Title: RPS13A Small ribosomal subunit protein uS15z, Arabidopsis thaliana

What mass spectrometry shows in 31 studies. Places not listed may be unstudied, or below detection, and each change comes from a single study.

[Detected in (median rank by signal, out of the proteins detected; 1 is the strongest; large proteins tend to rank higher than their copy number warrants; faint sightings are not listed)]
root [#25 of 6600 (5 studies, 10 to 580)]
rosette [#89 of 3800 (3 studies, 80 to 490)]
shoot [#170 of 5200 (4 studies, 130 to 440)]
whole plant [#330 of 7700 (2 studies, 100 to 560)]
seedling [#330 of 3800 (9 studies, middle half 250 to 490)]
seedling (Arabidopsis thaliana with Actinacidiphila bryophytorum) [#290 of 2400 (1 study)]
seed [#280 of 1400 (1 study)]
seedling (Arabidopsis thaliana with Actinacidiphila cocklensis) [#380 of 2400 (1 study)]
leaf [#490 of 3200 (5 studies, 280 to 1800)]
leaf epidermis (Arabidopsis thaliana with Fusarium graminearum) [#790 of 3600 (1 study)]
leaf epidermis [#800 of 3700 (1 study)]

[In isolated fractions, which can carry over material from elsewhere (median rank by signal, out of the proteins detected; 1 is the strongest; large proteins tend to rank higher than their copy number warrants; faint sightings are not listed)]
root, plasma membrane [#88 of 4800 (1 study)]
leaf, cell wall [#180 of 2300 (1 study)]
leaf, thylakoid membranes [#360 of 2000 (1 study)]
cultured cells, clathrin-coated vesicles [#600 of 3400 (1 study)]

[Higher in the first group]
26 h vs 6 h after imbibition [seeds of Arabidopsis thaliana Col-0]: 1.7× (n=3)
48 h phosphate resupply vs continued phosphate starvation [shoots of Arabidopsis thaliana seedlings]: 2× (n=4)

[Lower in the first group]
150 mM NaCl for 2 days vs untreated, in Col-0 [seedlings of Arabidopsis thaliana Col-0]: 2.1× (n=3)

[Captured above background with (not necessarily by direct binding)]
3HA-FBW2 pull-down vs Col-0 control [anti-HA immunoprecipitates from Arabidopsis thaliana seedlings]: quantified only in FBW2 bait (n=4)
3HA-FBW2 pull-down in ago1-27 mutant vs Col-0 control [anti-HA immunoprecipitates from Arabidopsis thaliana seedlings]: quantified only in FBW2 in ago1-27 (n=4)
RPL18 pull-down vs Col-0 control [immunoprecipitates from total extracts of Arabidopsis thaliana seedlings]: quantified only in RPL18 IP (n=2)
RPL18 pull-down vs Col-0 control [immunoprecipitates from mitochondria-enriched fractions of Arabidopsis thaliana seedlings]: quantified only in RPL18 IP (n=2)